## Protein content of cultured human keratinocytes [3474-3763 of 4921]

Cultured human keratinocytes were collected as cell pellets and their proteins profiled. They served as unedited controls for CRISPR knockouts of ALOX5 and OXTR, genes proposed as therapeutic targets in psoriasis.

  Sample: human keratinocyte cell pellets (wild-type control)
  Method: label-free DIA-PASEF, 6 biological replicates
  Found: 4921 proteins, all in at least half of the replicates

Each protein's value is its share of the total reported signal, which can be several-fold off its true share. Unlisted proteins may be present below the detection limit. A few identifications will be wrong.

| rank | gene | protein name | abundance (ppm) | seen in |
| --- | --- | --- | --- | --- |
| 3474 | BIN3 | Bridging integrator 3 | 22 | 5/6 |
| 3475 | HEPHL1 | Ferroxidase HEPHL1 | 22 | 6/6 |
| 3476 | NDST1 | Bifunctional heparan sulfate N-deacetylase/N-sulfotransferase 1 | 22 | 6/6 |
| 3477 | APPL1 | DCC-interacting protein 13-alpha | 22 | 6/6 |
| 3478 | UTP20 | Small subunit processome component 20 homolog | 22 | 6/6 |
| 3479 | CDH13 | Cadherin-13 | 22 | 6/6 |
| 3480 | PRPS1 | Ribose-phosphate pyrophosphokinase 1 | 22 | 6/6 |
| 3481 | ADAM15 | Disintegrin and metalloproteinase domain-containing protein 15 | 22 | 6/6 |
| 3482 | EML3 | Echinoderm microtubule-associated protein-like 3 | 22 | 6/6 |
| 3483 | SUMO3 | Small ubiquitin-related modifier 3 | 21 | 5/6 |
| 3484 | FOCAD | Focadhesin | 21 | 5/6 |
| 3485 | PRKAB1 | 5'-AMP-activated protein kinase subunit beta-1 | 21 | 5/6 |
| 3486 | EVI5 | Ecotropic viral integration site 5 protein homolog | 21 | 6/6 |
| 3487 | TLE1/TLE3/TLE4 | Transducin-like enhancer protein 1 | 21 | 5/6 |
| 3488 | TRAPPC11 | Trafficking protein particle complex subunit 11 | 21 | 6/6 |
| 3489 | USP39 | Ubiquitin carboxyl-terminal hydrolase 39 | 21 | 6/6 |
| 3490 | NDUFAF7 | Protein arginine methyltransferase NDUFAF7, mitochondrial | 21 | 5/6 |
| 3491 | DNAAF10 | Dynein axonemal assembly factor 10 | 21 | 6/6 |
| 3492 | NUDT2 | Bis(5'-nucleosyl)-tetraphosphatase [asymmetrical] | 21 | 6/6 |
| 3493 | CAMK2G | Calcium/calmodulin-dependent protein kinase type II subunit gamma | 21 | 6/6 |
| 3494 | CCDC186 | Coiled-coil domain-containing protein 186 | 21 | 6/6 |
| 3495 | APOBEC3C | DNA dC->dU-editing enzyme APOBEC-3C | 21 | 6/6 |
| 3496 | PAIP1 | Polyadenylate-binding protein-interacting protein 1 | 21 | 6/6 |
| 3497 | COG3 | Conserved oligomeric Golgi complex subunit 3 | 21 | 6/6 |
| 3498 | MRPL54 | Large ribosomal subunit protein mL54 | 21 | 6/6 |
| 3499 | UBAC1 | Ubiquitin-associated domain-containing protein 1 | 21 | 6/6 |
| 3500 | CAPN7 | Calpain-7 | 21 | 6/6 |
| 3501 | NOC4L | Nucleolar complex protein 4 homolog | 21 | 6/6 |
| 3502 | MTFP1 | Mitochondrial fission process protein 1 | 21 | 5/6 |
| 3503 | CWF19L1 | CWF19-like protein 1 | 21 | 5/6 |
| 3504 | GNL3L | Guanine nucleotide-binding protein-like 3-like protein | 21 | 6/6 |
| 3505 | CASK | Peripheral plasma membrane protein CASK | 21 | 6/6 |
| 3506 | PTPN2 | Tyrosine-protein phosphatase non-receptor type 2 | 21 | 6/6 |
| 3507 | GTF3C5 | General transcription factor 3C polypeptide 5 | 21 | 6/6 |
| 3508 | B4GALT1 | Beta-1,4-galactosyltransferase 1 | 21 | 6/6 |
| 3509 | SNX4 | Sorting nexin-4 | 21 | 6/6 |
| 3510 | NSUN4 | 5-cytosine rRNA methyltransferase NSUN4 | 21 | 6/6 |
| 3511 | MRPL4 | Large ribosomal subunit protein uL4m | 21 | 6/6 |
| 3512 | FLG | Filaggrin | 21 | 5/6 |
| 3513 | PRCP | Lysosomal Pro-X carboxypeptidase | 21 | 5/6 |
| 3514 | ATP6V1F | V-type proton ATPase subunit F | 21 | 5/6 |
| 3515 | SIRPA | Tyrosine-protein phosphatase non-receptor type substrate 1 | 21 | 6/6 |
| 3516 | NQO2 | Ribosyldihydronicotinamide dehydrogenase [quinone] | 21 | 5/6 |
| 3517 | WDR91 | WD repeat-containing protein 91 | 21 | 6/6 |
| 3518 | TOR1A | Torsin-1A | 21 | 6/6 |
| 3519 | EPS8L1 | Epidermal growth factor receptor kinase substrate 8-like protein 1 | 21 | 6/6 |
| 3520 | BCR | Breakpoint cluster region protein | 21 | 5/6 |
| 3521 | VPS37B | Vacuolar protein sorting-associated protein 37B | 21 | 6/6 |
| 3522 | MKNK1 | MAP kinase-interacting serine/threonine-protein kinase 1 | 21 | 5/6 |
| 3523 | LPIN1 | Phosphatidate phosphatase LPIN1 | 21 | 6/6 |
| 3524 | UBE4A | Ubiquitin conjugation factor E4 A | 21 | 5/6 |
| 3525 | EDEM1 | ER degradation-enhancing alpha-mannosidase-like protein 1 | 21 | 5/6 |
| 3526 | HSD17B8 | (3R)-3-hydroxyacyl-CoA dehydrogenase | 21 | 6/6 |
| 3527 | NCAPH | Condensin complex subunit 2 | 21 | 6/6 |
| 3528 | VPS36 | Vacuolar protein-sorting-associated protein 36 | 21 | 6/6 |
| 3529 | CASP6 | Caspase-6 | 21 | 5/6 |
| 3530 | THNSL1 | Threonine synthase-like 1 | 21 | 6/6 |
| 3531 | SRRM1 | Serine/arginine repetitive matrix protein 1 | 21 | 6/6 |
| 3532 | SELENOT | Thioredoxin reductase-like selenoprotein T | 21 | 6/6 |
| 3533 | DCTN6 | Dynactin subunit 6 | 21 | 6/6 |
| 3534 | SSU72 | RNA polymerase II subunit A C-terminal domain phosphatase SSU72 | 21 | 6/6 |
| 3535 | SUN1 | SUN domain-containing protein 1 | 21 | 6/6 |
| 3536 | HTT | Huntingtin | 21 | 6/6 |
| 3537 | POLR2H | DNA-directed RNA polymerases I, II, and III subunit RPABC3 | 21 | 6/6 |
| 3538 | TTC17 | Tetratricopeptide repeat protein 17 | 21 | 6/6 |
| 3539 | CLCC1 | Chloride channel CLIC-like protein 1 | 21 | 6/6 |
| 3540 | MPV17 | Mitochondrial inner membrane protein Mpv17 | 21 | 6/6 |
| 3541 | MRPS17 | Small ribosomal subunit protein uS17m | 21 | 5/6 |
| 3542 | BCAS3 | BCAS3 microtubule associated cell migration factor | 21 | 6/6 |
| 3543 | TMEM30A | Cell cycle control protein 50A | 21 | 6/6 |
| 3544 | POLD1 | DNA polymerase delta catalytic subunit | 21 | 5/6 |
| 3545 | PIP4P1 | Type 1 phosphatidylinositol 4,5-bisphosphate 4-phosphatase | 21 | 5/6 |
| 3546 | HDGFL3 | Hepatoma-derived growth factor-related protein 3 | 21 | 6/6 |
| 3547 | CCNB1 | G2/mitotic-specific cyclin-B1 | 21 | 6/6 |
| 3548 | ABHD12 | Lysophosphatidylserine lipase ABHD12 | 21 | 6/6 |
| 3549 | RAB11FIP5 | Rab11 family-interacting protein 5 | 21 | 6/6 |
| 3550 | CDK9 | Cyclin-dependent kinase 9 | 21 | 5/6 |
| 3551 | KRT85 | Keratin, type II cuticular Hb5 | 21 | 4/6 |
| 3552 | MID1 | E3 ubiquitin-protein ligase Midline-1 | 21 | 5/6 |
| 3553 | TNPO2 | Transportin-2 | 21 | 6/6 |
| 3554 | PRPF31 | U4/U6 small nuclear ribonucleoprotein Prp31 | 21 | 6/6 |
| 3555 | MRPS12 | Small ribosomal subunit protein uS12m | 20 | 6/6 |
| 3556 | VIRMA | Protein virilizer homolog | 20 | 5/6 |
| 3557 | RAVER1 | Ribonucleoprotein PTB-binding 1 | 20 | 6/6 |
| 3558 | MTMR10 | Myotubularin-related protein 10 | 20 | 6/6 |
| 3559 | CHRAC1 | Chromatin accessibility complex protein 1 | 20 | 6/6 |
| 3560 | STK11IP | Serine/threonine-protein kinase 11-interacting protein | 20 | 6/6 |
| 3561 | PIK3R1 | Phosphatidylinositol 3-kinase regulatory subunit alpha | 20 | 5/6 |
| 3562 | RARS2 | Probable arginine--tRNA ligase, mitochondrial | 20 | 6/6 |
| 3563 | C8orf33 | UPF0488 protein C8orf33 | 20 | 6/6 |
| 3564 | EPN2 | Epsin-2 | 20 | 6/6 |
| 3565 | ABR | Active breakpoint cluster region-related protein | 20 | 5/6 |
| 3566 | SCFD2 | Sec1 family domain-containing protein 2 | 20 | 5/6 |
| 3567 | TBC1D10A | TBC1 domain family member 10A | 20 | 6/6 |
| 3568 | NXF1 | Nuclear RNA export factor 1 | 20 | 6/6 |
| 3569 | ORMDL3 | ORM1-like protein 3 | 20 | 6/6 |
| 3570 | RTF2 | Replication termination factor 2 | 20 | 5/6 |
| 3571 | MARK3 | MAP/microtubule affinity-regulating kinase 3 | 20 | 6/6 |
| 3572 | SPAG1 | Sperm-associated antigen 1 | 20 | 6/6 |
| 3573 | TUSC3 | Dolichyl-diphosphooligosaccharide--protein glycosyltransferase subunit TUSC3 | 20 | 6/6 |
| 3574 | RINT1 | RAD50-interacting protein 1 | 20 | 6/6 |
| 3575 | MBLAC2 | Acyl-coenzyme A thioesterase MBLAC2 | 20 | 6/6 |
| 3576 | PARP9 | Protein mono-ADP-ribosyltransferase PARP9 | 20 | 5/6 |
| 3577 | CNOT7 | CCR4-NOT transcription complex subunit 7 | 20 | 5/6 |
| 3578 | LYN | Tyrosine-protein kinase Lyn | 20 | 6/6 |
| 3579 | COMMD3 | COMM domain-containing protein 3 | 20 | 6/6 |
| 3580 | INTS1 | Integrator complex subunit 1 | 20 | 6/6 |
| 3581 | FAM210A | Protein FAM210A | 20 | 5/6 |
| 3582 | DPH2 | 2-(3-amino-3-carboxypropyl)histidine synthase subunit 2 | 20 | 6/6 |
| 3583 | EPHB4 | Ephrin type-B receptor 4 | 20 | 6/6 |
| 3584 | RBCK1 | RanBP-type and C3HC4-type zinc finger-containing protein 1 | 20 | 5/6 |
| 3585 | ZDHHC5 | Palmitoyltransferase ZDHHC5 | 20 | 6/6 |
| 3586 | ACAD8 | Isobutyryl-CoA dehydrogenase, mitochondrial | 20 | 6/6 |
| 3587 | SRGAP2 | SLIT-ROBO Rho GTPase-activating protein 2 | 20 | 6/6 |
| 3588 | MGST1 | Microsomal glutathione S-transferase 1 | 20 | 5/6 |
| 3589 | ELP4 | Elongator complex protein 4 | 20 | 5/6 |
| 3590 | NFXL1 | NF-X1-type zinc finger protein NFXL1 | 20 | 5/6 |
| 3591 | SNAP29 | Synaptosomal-associated protein 29 | 20 | 5/6 |
| 3592 | MINDY3 | Ubiquitin carboxyl-terminal hydrolase MINDY-3 | 20 | 5/6 |
| 3593 | EXOSC6 | Exosome complex component MTR3 | 20 | 6/6 |
| 3594 | URGCP | Up-regulator of cell proliferation | 20 | 5/6 |
| 3595 | ZNF598 | E3 ubiquitin-protein ligase ZNF598 | 20 | 6/6 |
| 3596 | HAT1 | Histone acetyltransferase type B catalytic subunit | 20 | 5/6 |
| 3597 | SYMPK | Symplekin | 20 | 6/6 |
| 3598 | VMP1 | Vacuole membrane protein 1 | 20 | 5/6 |
| 3599 | ARMT1 | Damage-control phosphatase ARMT1 | 20 | 6/6 |
| 3600 | ESF1 | ESF1 homolog | 20 | 6/6 |
| 3601 | PPCDC | Phosphopantothenoylcysteine decarboxylase | 20 | 6/6 |
| 3602 | RANBP3 | Ran-binding protein 3 | 20 | 6/6 |
| 3603 | PPIP5K2 | Inositol hexakisphosphate and diphosphoinositol-pentakisphosphate kinase 2 | 20 | 6/6 |
| 3604 | BRI3BP | BRI3-binding protein | 20 | 6/6 |
| 3605 | PTP4A2 | Protein tyrosine phosphatase type IVA 2 | 20 | 6/6 |
| 3606 | FERMT2 | Fermitin family homolog 2 | 20 | 6/6 |
| 3607 | BAG2 | BAG family molecular chaperone regulator 2 | 20 | 6/6 |
| 3608 | DDX10 | Probable ATP-dependent RNA helicase DDX10 | 20 | 6/6 |
| 3609 | ELMOD2 | ELMO domain-containing protein 2 | 20 | 6/6 |
| 3610 | MPG | DNA-3-methyladenine glycosylase | 20 | 5/6 |
| 3611 | IFRD2 | Interferon-related developmental regulator 2 | 20 | 5/6 |
| 3612 | HARS2 | Histidine--tRNA ligase, mitochondrial | 20 | 6/6 |
| 3613 | ARHGAP35 | Rho GTPase-activating protein 35 | 20 | 5/6 |
| 3614 | FLOT1 | Flotillin-1 | 20 | 6/6 |
| 3615 | LPIN3 | Phosphatidate phosphatase LPIN3 | 20 | 5/6 |
| 3616 | TGFB1I1 | Transforming growth factor beta-1-induced transcript 1 protein | 20 | 6/6 |
| 3617 | PDPK1 | 3-phosphoinositide-dependent protein kinase 1 | 20 | 6/6 |
| 3618 | SACS | Sacsin | 20 | 5/6 |
| 3619 | BLOC1S1 | Biogenesis of lysosome-related organelles complex 1 subunit 1 | 20 | 6/6 |
| 3620 | HSD17B7 | 3-keto-steroid reductase/17-beta-hydroxysteroid dehydrogenase 7 | 20 | 6/6 |
| 3621 | PIGS | GPI-anchor transamidase component PIGS | 20 | 6/6 |
| 3622 | LTN1 | E3 ubiquitin-protein ligase listerin | 20 | 6/6 |
| 3623 | SVIL | Supervillin | 20 | 6/6 |
| 3624 | MRPL57 | Large ribosomal subunit protein mL63 | 20 | 5/6 |
| 3625 | HECTD3 | E3 ubiquitin-protein ligase HECTD3 | 20 | 6/6 |
| 3626 | FAM177A1 | Protein FAM177A1 | 20 | 6/6 |
| 3627 | AHCYL2 | Adenosylhomocysteinase 3 | 19 | 5/6 |
| 3628 | PIK3C3 | Phosphatidylinositol 3-kinase catalytic subunit type 3 | 19 | 6/6 |
| 3629 | LGMN | Legumain | 19 | 6/6 |
| 3630 | DIAPH2 | Protein diaphanous homolog 2 | 19 | 5/6 |
| 3631 | SERINC1 | Serine incorporator 1 | 19 | 6/6 |
| 3632 | SERPINE1 | Plasminogen activator inhibitor 1 | 19 | 6/6 |
| 3633 | MARCKSL1 | MARCKS-related protein | 19 | 6/6 |
| 3634 | FBXO22 | F-box only protein 22 | 19 | 5/6 |
| 3635 | S100A7 | Protein S100-A7 | 19 | 5/6 |
| 3636 | JMJD6 | Bifunctional arginine demethylase and lysyl-hydroxylase JMJD6 | 19 | 5/6 |
| 3637 | HDAC2 | Histone deacetylase 2 | 19 | 6/6 |
| 3638 | RNF13 | E3 ubiquitin-protein ligase RNF13 | 19 | 6/6 |
| 3639 | FAM120B | Constitutive coactivator of peroxisome proliferator-activated receptor gamma | 19 | 6/6 |
| 3640 | SMNDC1 | Survival of motor neuron-related-splicing factor 30 | 19 | 5/6 |
| 3641 | NDE1 | Nuclear distribution protein nudE homolog 1 | 19 | 6/6 |
| 3642 | DDX31 | ATP-dependent DNA helicase DDX31 | 19 | 6/6 |
| 3643 | SELENON | Selenoprotein N | 19 | 5/6 |
| 3644 | RRM1 | Ribonucleoside-diphosphate reductase large subunit | 19 | 6/6 |
| 3645 | ELAC2 | Zinc phosphodiesterase ELAC protein 2 | 19 | 6/6 |
| 3646 | GPN1 | GPN-loop GTPase 1 | 19 | 5/6 |
| 3647 | NUP188 | Nucleoporin NUP188 | 19 | 6/6 |
| 3648 | TRIM4 | E3 ubiquitin-protein ligase TRIM4 | 19 | 5/6 |
| 3649 | GTF2B | Transcription initiation factor IIB | 19 | 5/6 |
| 3650 | DPYSL3 | Dihydropyrimidinase-related protein 3 | 19 | 5/6 |
| 3651 | NT5C3A | Cytosolic 5'-nucleotidase 3A | 19 | 5/6 |
| 3652 | DHX36 | ATP-dependent DNA/RNA helicase DHX36 | 19 | 6/6 |
| 3653 | FRMD8 | FERM domain-containing protein 8 | 19 | 5/6 |
| 3654 | FST | Follistatin | 19 | 5/6 |
| 3655 | IFI35 | Interferon-induced 35 kDa protein | 19 | 6/6 |
| 3656 | AMACR | Alpha-methylacyl-CoA racemase | 19 | 6/6 |
| 3657 | NIBAN1 | Protein Niban 1 | 19 | 6/6 |
| 3658 | PTRHD1 | Putative peptidyl-tRNA hydrolase PTRHD1 | 19 | 6/6 |
| 3659 | FNTB | Protein farnesyltransferase subunit beta | 19 | 6/6 |
| 3660 | KCTD5 | BTB/POZ domain-containing protein KCTD5 | 19 | 6/6 |
| 3661 | MCM3AP | Germinal-center associated nuclear protein | 19 | 5/6 |
| 3662 | LYPLAL1 | Lysophospholipase-like protein 1 | 19 | 5/6 |
| 3663 | TBC1D17 | TBC1 domain family member 17 | 19 | 5/6 |
| 3664 | SRC | Proto-oncogene tyrosine-protein kinase Src | 19 | 6/6 |
| 3665 | ANO10 | Anoctamin-10 | 19 | 6/6 |
| 3666 | MAP2 | Microtubule-associated protein 2 | 19 | 5/6 |
| 3667 | NMNAT1 | Nicotinamide/nicotinic acid mononucleotide adenylyltransferase 1 | 19 | 5/6 |
| 3668 | MTA1 | Metastasis-associated protein MTA1 | 19 | 6/6 |
| 3669 | VRK2 | Serine/threonine-protein kinase VRK2 | 19 | 6/6 |
| 3670 | MKI67 | Proliferation marker protein Ki-67 | 19 | 5/6 |
| 3671 | UBR7 | Putative E3 ubiquitin-protein ligase UBR7 | 19 | 5/6 |
| 3672 | MECR | Enoyl-[acyl-carrier-protein] reductase, mitochondrial | 19 | 6/6 |
| 3673 | CHM | Rab proteins geranylgeranyltransferase component A 1 | 19 | 5/6 |
| 3674 | RHOT1 | Mitochondrial Rho GTPase 1 | 19 | 5/6 |
| 3675 | URB1 | Nucleolar pre-ribosomal-associated protein 1 | 19 | 5/6 |
| 3676 | TUBGCP3 | Gamma-tubulin complex component 3 | 19 | 5/6 |
| 3677 | ERBIN | Erbin | 19 | 6/6 |
| 3678 | ACADSB | Short/branched chain specific acyl-CoA dehydrogenase, mitochondrial | 19 | 6/6 |
| 3679 | LSM6 | U6 snRNA-associated Sm-like protein LSm6 | 19 | 6/6 |
| 3680 | UQCC2 | Ubiquinol-cytochrome c reductase complex assembly factor 2 | 19 | 6/6 |
| 3681 | IAH1 | Isoamyl acetate-hydrolyzing esterase 1 homolog | 19 | 6/6 |
| 3682 | CAVIN2 | Caveolae-associated protein 2 | 19 | 6/6 |
| 3683 | SAMHD1 | Deoxynucleoside triphosphate triphosphohydrolase SAMHD1 | 19 | 6/6 |
| 3684 | KPRP | Keratinocyte proline-rich protein | 19 | 3/6 |
| 3685 | GSTM2 | Glutathione S-transferase Mu 2 | 19 | 6/6 |
| 3686 | TBCC | Tubulin-specific chaperone C | 19 | 6/6 |
| 3687 | LRATD2 | Protein LRATD2 | 19 | 6/6 |
| 3688 | PCDH15 | Protocadherin-15 | 19 | 5/6 |
| 3689 | GATB | Glutamyl-tRNA(Gln) amidotransferase subunit B, mitochondrial | 19 | 6/6 |
| 3690 | POGLUT2 | Protein O-glucosyltransferase 2 | 19 | 6/6 |
| 3691 | FAM91A1 | Protein FAM91A1 | 19 | 5/6 |
| 3692 | XRCC4 | DNA repair protein XRCC4 | 19 | 6/6 |
| 3693 | CDC37L1 | Hsp90 co-chaperone Cdc37-like 1 | 19 | 5/6 |
| 3694 | CALML5 | Calmodulin-like protein 5 | 19 | 6/6 |
| 3695 | ITPKC | Inositol-trisphosphate 3-kinase C | 19 | 6/6 |
| 3696 | HYPK | Huntingtin-interacting protein K | 19 | 5/6 |
| 3697 | PRPF3 | U4/U6 small nuclear ribonucleoprotein Prp3 | 19 | 5/6 |
| 3698 | SYF2 | Pre-mRNA-splicing factor SYF2 | 19 | 6/6 |
| 3699 | DHRSX | Polyprenol dehydrogenase | 19 | 6/6 |
| 3700 | TSR3 | 18S rRNA aminocarboxypropyltransferase | 19 | 6/6 |
| 3701 | PDCD5 | Programmed cell death protein 5 | 19 | 6/6 |
| 3702 | STING1 | Stimulator of interferon genes protein | 19 | 6/6 |
| 3703 | GOLPH3L | Golgi phosphoprotein 3-like | 19 | 5/6 |
| 3704 | ALDH1A1 | Aldehyde dehydrogenase 1A1 | 19 | 5/6 |
| 3705 | NAXD | ATP-dependent (S)-NAD(P)H-hydrate dehydratase | 19 | 5/6 |
| 3706 | H1-10 | Histone H1.10 | 19 | 6/6 |
| 3707 | OVCA2 | Esterase OVCA2 | 19 | 5/6 |
| 3708 | MRPL34 | Large ribosomal subunit protein bL34m | 19 | 6/6 |
| 3709 | PIP4K2B | Phosphatidylinositol 5-phosphate 4-kinase type-2 beta | 19 | 6/6 |
| 3710 | C11orf54 | Ester hydrolase C11orf54 | 18 | 6/6 |
| 3711 | HSPA13 | Heat shock 70 kDa protein 13 | 18 | 6/6 |
| 3712 | MTM1 | Myotubularin | 18 | 6/6 |
| 3713 | QRSL1 | Glutamyl-tRNA(Gln) amidotransferase subunit A, mitochondrial | 18 | 6/6 |
| 3714 | GPT2 | Alanine aminotransferase 2 | 18 | 5/6 |
| 3715 | MSMO1 | Methylsterol monooxygenase 1 | 18 | 6/6 |
| 3716 | NOA1 | Nitric oxide-associated protein 1 | 18 | 6/6 |
| 3717 | RNF40 | E3 ubiquitin-protein ligase BRE1B | 18 | 6/6 |
| 3718 | RIOX1 | Ribosomal oxygenase 1 | 18 | 6/6 |
| 3719 | ITSN1 | Intersectin-1 | 18 | 5/6 |
| 3720 | GLE1 | mRNA export factor GLE1 | 18 | 5/6 |
| 3721 | THOC6 | THO complex subunit 6 | 18 | 6/6 |
| 3722 | UBP1 | Upstream-binding protein 1 | 18 | 5/6 |
| 3723 | TELO2 | Telomere length regulation protein TEL2 homolog | 18 | 5/6 |
| 3724 | RHOD | Rho-related GTP-binding protein RhoD | 18 | 6/6 |
| 3725 | EIPR1 | EARP and GARP complex-interacting protein 1 | 18 | 5/6 |
| 3726 | BANF1 | Barrier-to-autointegration factor | 18 | 5/6 |
| 3727 | CDS2 | Phosphatidate cytidylyltransferase 2 | 18 | 6/6 |
| 3728 | SLC9A1 | Sodium/hydrogen exchanger 1 | 18 | 6/6 |
| 3729 | DDX41 | Probable ATP-dependent RNA helicase DDX41 | 18 | 5/6 |
| 3730 | ANAPC1 | Anaphase-promoting complex subunit 1 | 18 | 6/6 |
| 3731 | NUDT3 | Diphosphoinositol polyphosphate phosphohydrolase 1 | 18 | 5/6 |
| 3732 | TGFBR1 | TGF-beta receptor type-1 | 18 | 6/6 |
| 3733 | RAD23A | UV excision repair protein RAD23 homolog A | 18 | 5/6 |
| 3734 | GATAD2B | Transcriptional repressor p66-beta | 18 | 6/6 |
| 3735 | LRCH4 | Leucine-rich repeat and calponin homology domain-containing protein 4 | 18 | 6/6 |
| 3736 | GOLM2 | Protein GOLM2 | 18 | 6/6 |
| 3737 | ZC3H7B | Zinc finger CCCH domain-containing protein 7B | 18 | 6/6 |
| 3738 | RAD21 | Double-strand-break repair protein rad21 homolog | 18 | 5/6 |
| 3739 | DNAJB2 | DnaJ homolog subfamily B member 2 | 18 | 6/6 |
| 3740 | PCM1 | Pericentriolar material 1 protein | 18 | 5/6 |
| 3741 | MAPK13 | Mitogen-activated protein kinase 13 | 18 | 6/6 |
| 3742 | RMND1 | Required for meiotic nuclear division protein 1 homolog | 18 | 5/6 |
| 3743 | UBQLN2 | Ubiquilin-2 | 18 | 6/6 |
| 3744 | RNF213 | E3 ubiquitin-protein ligase RNF213 | 18 | 6/6 |
| 3745 | PTPN14 | Tyrosine-protein phosphatase non-receptor type 14 | 18 | 5/6 |
| 3746 | SLC1A4 | Neutral amino acid transporter A | 18 | 5/6 |
| 3747 | AVL9 | Late secretory pathway protein AVL9 homolog | 18 | 5/6 |
| 3748 | BAZ1B | Tyrosine-protein kinase BAZ1B | 18 | 6/6 |
| 3749 | ALS2CL | ALS2 C-terminal-like protein | 18 | 6/6 |
| 3750 | CHD1 | Chromodomain-helicase-DNA-binding protein 1 | 18 | 6/6 |
| 3751 | ACYP2 | Acylphosphatase-2 | 18 | 5/6 |
| 3752 | MIOS | GATOR2 complex protein MIOS | 18 | 5/6 |
| 3753 | RAB34 | Ras-related protein Rab-34 | 18 | 5/6 |
| 3754 | NME3 | Nucleoside diphosphate kinase 3 | 18 | 6/6 |
| 3755 | KIAA1217 | Sickle tail protein homolog | 18 | 5/6 |
| 3756 | PHKB | Phosphorylase b kinase regulatory subunit beta | 18 | 5/6 |
| 3757 | PHLDB1 | Pleckstrin homology-like domain family B member 1 | 18 | 6/6 |
| 3758 | PPOX | Protoporphyrinogen oxidase | 18 | 6/6 |
| 3759 | DPYSL4 | Dihydropyrimidinase-related protein 4 | 18 | 5/6 |
| 3760 | ANO6 | Anoctamin-6 | 18 | 5/6 |
| 3761 | DMAC2 | Distal membrane-arm assembly complex protein 2 | 18 | 5/6 |
| 3762 | TUT7 | Terminal uridylyltransferase 7 | 18 | 5/6 |
| 3763 | CORO1A | Coronin-1A | 18 | 5/6 |